**Neurospora crassa NCU04280 Aconitate hydratase, mitochondrial**

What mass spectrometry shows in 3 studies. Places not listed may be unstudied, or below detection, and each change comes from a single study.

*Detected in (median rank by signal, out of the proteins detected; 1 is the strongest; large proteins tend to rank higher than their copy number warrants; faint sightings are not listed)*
* cultured cells: rank 610 of 3200 (2 studies, 480 to 740)
* mycelium: rank 1000 of 3600 (1 study)
* conidia: rank 1000 of 3600 (1 study)